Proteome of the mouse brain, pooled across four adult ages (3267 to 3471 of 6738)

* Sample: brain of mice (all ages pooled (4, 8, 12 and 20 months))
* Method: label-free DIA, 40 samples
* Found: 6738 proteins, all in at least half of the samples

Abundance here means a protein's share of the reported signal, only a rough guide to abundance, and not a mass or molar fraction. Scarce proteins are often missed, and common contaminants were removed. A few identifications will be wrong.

gene name,name,abundance (ppm),found in
Dnajc3,DnaJ homolog subfamily C member 3,20,40/40
Hsd11b1,11-beta-hydroxysteroid dehydrogenase 1,20,40/40
Ube2d1,Ubiquitin-conjugating enzyme E2 D1,20,40/40
Slc12a4,Solute carrier family 12 member 4,20,40/40
Ttpal,Alpha-tocopherol transfer protein-like,20,40/40
Chid1,Chitinase domain-containing protein 1,20,40/40
Atp2a3,Sarcoplasmic/endoplasmic reticulum calcium ATPase 3,20,40/40
Dag1,Dystroglycan 1,20,40/40
Pacsin3,Protein kinase C and casein kinase II substrate protein 3,20,40/40
Tkfc,Triokinase/FMN cyclase,20,40/40
Mipep,Mitochondrial intermediate peptidase,20,40/40
Cacng7,Voltage-dependent calcium channel gamma-7 subunit,20,40/40
Xkr4,XK-related protein 4,20,40/40
Htatsf1,17S U2 SnRNP complex component HTATSF1,20,40/40
Aida,"Axin interactor, dorsalization-associated protein",20,40/40
Bcat2,"Branched-chain-amino-acid aminotransferase, mitochondrial",20,40/40
Wwox,WW domain-containing oxidoreductase,20,40/40
Vps33a,Vacuolar protein sorting-associated protein 33A,20,40/40
Tmem63b,Mechanosensitive cation channel TMEM63B,20,40/40
Chd4,Chromodomain-helicase-DNA-binding protein 4,20,40/40
Bckdhb,"2-oxoisovalerate dehydrogenase subunit beta, mitochondrial",20,40/40
Wdr45,WD repeat domain phosphoinositide-interacting protein 4,20,40/40
Ecpas,Proteasome adapter and scaffold protein ECM29,20,40/40
Eif2b4,Translation initiation factor eIF2B subunit delta,20,40/40
Efnb1,Ephrin-B1,20,40/40
Elp2,Elongator complex protein 2,20,40/40
Apip,Methylthioribulose-1-phosphate dehydratase,20,40/40
Rimoc1,RAB7A-interacting MON1-CCZ1 complex subunit 1,20,40/40
Gcc1,GRIP and coiled-coil domain-containing protein 1,20,39/40
Ttyh3,Protein tweety homolog 3,20,40/40
Ube4a,Ubiquitin conjugation factor E4 A,20,40/40
Slc39a12,Zinc transporter ZIP12,20,40/40
Atg12,Ubiquitin-like protein ATG12,20,39/40
Edf1,Endothelial differentiation-related factor 1,20,39/40
Ankfy1,Rabankyrin-5,20,40/40
Hdac6,Protein deacetylase HDAC6,20,40/40
Sdc4,Syndecan-4,20,40/40
Slc39a6,Zinc transporter ZIP6,20,40/40
Cbx1,Chromobox protein homolog 1,20,40/40
Ctps1,CTP synthase 1,20,40/40
Cdkl5,Cyclin-dependent kinase-like 5,20,40/40
Sardh,"Sarcosine dehydrogenase, mitochondrial",20,40/40
Nlgn1,Neuroligin-1,20,40/40
Grin2a,"Glutamate receptor ionotropic, NMDA 2A",20,40/40
Papss1,Bifunctional 3'-phosphoadenosine 5'-phosphosulfate synthase 1,19,40/40
Rbm25,RNA-binding protein 25,19,40/40
Ttc39c,Tetratricopeptide repeat protein 39C,19,40/40
Eif2b2,Translation initiation factor eIF2B subunit beta,19,40/40
Ap3m1,AP-3 complex subunit mu-1,19,40/40
Cad,Multifunctional protein CAD,19,40/40
Slc9a7,Sodium/hydrogen exchanger 7,19,40/40
Acsf3,"Malonate--CoA ligase ACSF3, mitochondrial",19,40/40
Zmpste24,CAAX prenyl protease 1 homolog,19,40/40
Xpo5,Exportin-5,19,40/40
Srsf11,Serine and arginine-rich-splicing factor 11,19,40/40
Pigk,GPI-anchor transamidase,19,40/40
Ptcd3,Small ribosomal subunit protein mS39,19,40/40
Endog,"Endonuclease G, mitochondrial",19,40/40
Nek7,Serine/threonine-protein kinase Nek7,19,40/40
Metap2,Methionine aminopeptidase 2,19,40/40
Gid8,Glucose-induced degradation protein 8 homolog,19,40/40
Usp47,Ubiquitin carboxyl-terminal hydrolase 47,19,40/40
Gfpt1,Glutamine--fructose-6-phosphate aminotransferase [isomerizing] 1,19,40/40
Icmt,Protein-S-isoprenylcysteine O-methyltransferase,19,40/40
Gbe1,"1,4-alpha-glucan-branching enzyme",19,40/40
Hexa,Beta-hexosaminidase subunit alpha,19,40/40
Carm1,Histone-arginine methyltransferase CARM1,19,40/40
Rnf141,RING finger protein 141,19,40/40
Spryd4,SPRY domain-containing protein 4,19,40/40
Srp14,Signal recognition particle 14 kDa protein,19,40/40
Lpcat4,Lysophospholipid acyltransferase LPCAT4,19,40/40
Th,Tyrosine 3-monooxygenase,19,40/40
Sarm1,NAD(+) hydrolase SARM1,19,40/40
Rgs20,Regulator of G-protein signaling 20,19,40/40
Cfap418,Cilia- and flagella-associated protein 418,19,40/40
Ccdc127,Coiled-coil domain-containing protein 127,19,40/40
Rae1,mRNA export factor,19,40/40
G6pc3,Glucose-6-phosphatase 3,19,40/40
Pdlim1,PDZ and LIM domain protein 1,19,40/40
Commd7,COMM domain-containing protein 7,19,40/40
Prpf38a,Pre-mRNA-splicing factor 38A,19,40/40
Mtmr7,Phosphatidylinositol-3-phosphate phosphatase MTMR7,19,40/40
Doc2a,Double C2-like domain-containing protein alpha,19,40/40
Top1,DNA topoisomerase 1,19,40/40
Serpine2,Glia-derived nexin,19,40/40
Arhgap33,Rho GTPase-activating protein 33,19,40/40
Adgrb1,Adhesion G protein-coupled receptor B1,19,40/40
Epha7,Ephrin type-A receptor 7,19,40/40
Zbtb8os,Protein archease,19,40/40
Rhoc,Rho-related GTP-binding protein RhoC,19,40/40
Washc5,WASH complex subunit 5,19,40/40
Yes1,Tyrosine-protein kinase Yes,19,40/40
Map2k7,Dual specificity mitogen-activated protein kinase kinase 7,19,40/40
Igsf11,Immunoglobulin superfamily member 11,19,40/40
Edil3,EGF-like repeat and discoidin I-like domain-containing protein 3,19,40/40
Ube2r2,Ubiquitin-conjugating enzyme E2 R2,19,40/40
Dhdh,"Trans-1,2-dihydrobenzene-1,2-diol dehydrogenase",19,40/40
Arl6,ADP-ribosylation factor-like protein 6,19,40/40
Slmap,Sarcolemmal membrane-associated protein,19,40/40
Tenm4,Teneurin-4,19,40/40
Dhodh,"Dihydroorotate dehydrogenase (quinone), mitochondrial",19,40/40
Ankrd34a,Ankyrin repeat domain 34A,19,40/40
Tmem121b,Transmembrane protein 121B,19,40/40
Crtac1,Cartilage acidic protein 1,19,40/40
Clpb,Mitochondrial disaggregase,19,40/40
Sec61a1,Protein transport protein Sec61 subunit alpha isoform 1,19,40/40
Sdcbp,Syntenin-1,19,40/40
Nat8l,N-acetylaspartate synthetase,19,40/40
Stx8,Syntaxin-8,19,40/40
Pkia,cAMP-dependent protein kinase inhibitor alpha,19,40/40
Reps1,RalBP1-associated Eps domain-containing protein 1,19,40/40
Prkag1,5'-AMP-activated protein kinase subunit gamma-1,19,40/40
Ddx23,RNA helicase,19,40/40
Mrpl9,Large ribosomal subunit protein bL9m,19,40/40
Olfm2,Noelin-2,19,40/40
Minpp1,Multiple inositol polyphosphate phosphatase 1,19,40/40
Nova1,RNA-binding protein Nova-1,19,40/40
Zdhhc5,Palmitoyltransferase ZDHHC5,19,40/40
Akap10,"A-kinase anchor protein 10, mitochondrial",19,40/40
Aacs,Acetoacetyl-CoA synthetase,19,40/40
Oxnad1,Oxidoreductase NAD-binding domain-containing protein 1,19,40/40
Katnb1,Katanin p80 WD40 repeat-containing subunit B1,19,40/40
Slc20a2,Sodium-dependent phosphate transporter 2,19,40/40
Gmds,"GDP-mannose 4,6 dehydratase",19,40/40
Pts,6-pyruvoyl tetrahydrobiopterin synthase,19,40/40
Trappc13,Trafficking protein particle complex subunit 13,19,40/40
Glb1,Beta-galactosidase,19,40/40
Dhcr7,7-dehydrocholesterol reductase,19,40/40
Abhd17a,Alpha/beta hydrolase domain-containing protein 17A,18,40/40
Jpt1,Jupiter microtubule associated homolog 1,18,40/40
Aldoart2,Fructose-bisphosphate aldolase,18,40/40
Btf3,Transcription factor BTF3,18,40/40
Trim46,Tripartite motif-containing protein 46,18,40/40
Stat1,Signal transducer and activator of transcription 1,18,40/40
Sephs1,"Selenide, water dikinase 1",18,40/40
Lpar1,Lysophosphatidic acid receptor 1,18,40/40
Ostc,Oligosaccharyltransferase complex subunit OSTC,18,40/40
Eif2a,Eukaryotic translation initiation factor 2A,18,40/40
Pik3r4,Phosphoinositide 3-kinase regulatory subunit 4,18,40/40
Camsap1,Calmodulin-regulated spectrin-associated protein 1,18,40/40
Uros,Uroporphyrinogen-III synthase,18,40/40
Abl2,Tyrosine-protein kinase ABL2,18,40/40
Cmc2,COX assembly mitochondrial protein 2 homolog,18,40/40
Rabgef1,Rab5 GDP/GTP exchange factor,18,40/40
Tmod1,Tropomodulin-1,18,40/40
Cdc42ep1,Cdc42 effector protein 1,18,40/40
Amdhd2,N-acetylglucosamine-6-phosphate deacetylase,18,40/40
Spata2l,Spermatogenesis-associated protein 2-like protein,18,40/40
Top2b,DNA topoisomerase 2-beta,18,40/40
Rap2c,Ras-related protein Rap-2c,18,40/40
Ctif,CBP80/20-dependent translation initiation factor,18,40/40
Mrpl41,Large ribosomal subunit protein mL41,18,40/40
Lysmd1,LysM and putative peptidoglycan-binding domain-containing protein 1,18,40/40
Ogfr,Opioid growth factor receptor,18,40/40
Suox,"Sulfite oxidase, mitochondrial",18,40/40
Chrm4,Muscarinic acetylcholine receptor M4,18,40/40
Tbck,TBC domain-containing protein kinase-like protein,18,40/40
Rpl22l1,Ribosomal protein eL22-like 1,18,40/40
Abhd17b,Alpha/beta hydrolase domain-containing protein 17B,18,40/40
Mrps5,Small ribosomal subunit protein uS5m,18,40/40
Bcl2l1,Bcl-2-like protein 1,18,40/40
Gsdme,Gasdermin-E,18,40/40
Hmgb2,High mobility group protein B2,18,40/40
Cops7b,COP9 signalosome complex subunit 7b,18,40/40
Smyd5,Protein-lysine N-trimethyltransferase SMYD5,18,40/40
Apob,Apolipoprotein B-100,18,40/40
Dpp9,Dipeptidyl peptidase 9,18,40/40
Ripor1,Rho family-interacting cell polarization regulator 1,18,40/40
Dnal1,Dynein axonemal light chain 1,18,40/40
Dock4,Dedicator of cytokinesis protein 4,18,40/40
Pltp,Phospholipid transfer protein,18,40/40
Gfra2,GDNF family receptor alpha-2,18,40/40
Vipas39,Spermatogenesis-defective protein 39 homolog,18,40/40
Ophn1,Oligophrenin-1,18,40/40
Ttc19,"Tetratricopeptide repeat protein 19, mitochondrial",18,40/40
Trappc9,Trafficking protein particle complex subunit 9,18,40/40
Tiam1,Rho guanine nucleotide exchange factor TIAM1,18,40/40
Dhrs7,Dehydrogenase/reductase SDR family member 7,18,40/40
Rims3,Regulating synaptic membrane exocytosis protein 3,18,40/40
Glrx2,"Glutaredoxin-2, mitochondrial",18,40/40
Emc7,Endoplasmic reticulum membrane protein complex subunit 7,18,40/40
Lrrtm1,Leucine-rich repeat transmembrane neuronal protein 1,18,40/40
Ntng1,Netrin-G1,18,40/40
Tmub1,Transmembrane and ubiquitin-like domain-containing protein 1,18,40/40
Vps4b,Vacuolar protein sorting-associated protein 4B,18,40/40
Nfix,Nuclear factor 1 X-type,18,40/40
Rasgrp2,RAS guanyl-releasing protein 2,18,40/40
Dnajc7,DnaJ homolog subfamily C member 7,18,40/40
Wdr41,WD repeat-containing protein 41,18,40/40
Cyp51a1,Lanosterol 14-alpha demethylase,18,40/40
Appl2,DCC-interacting protein 13-beta,18,40/40
Akt1,RAC-alpha serine/threonine-protein kinase,18,40/40
AW551984,Expressed sequence AW551984,18,40/40
Pomgnt2,"Protein O-linked-mannose beta-1,4-N-acetylglucosaminyltransferase 2",18,40/40
Dab2ip,Disabled homolog 2-interacting protein,18,40/40
Gprin3,G protein-regulated inducer of neurite outgrowth 3,18,40/40
Smpd1,Sphingomyelin phosphodiesterase,18,40/40
Ephb3,Ephrin type-B receptor 3,18,40/40
Scyl2,SCY1-like protein 2,18,40/40
Mrpl11,Large ribosomal subunit protein uL11m,18,40/40
Arfgef3,Brefeldin A-inhibited guanine nucleotide-exchange protein 3,18,40/40
U2surp,U2 snRNP-associated SURP motif-containing protein,18,40/40
Exosc9,Exosome complex component RRP45,18,40/40
Ptpmt1,Phosphatidylglycerophosphatase and protein-tyrosine phosphatase 1,18,40/40
Slc6a3,Sodium-dependent dopamine transporter,18,39/40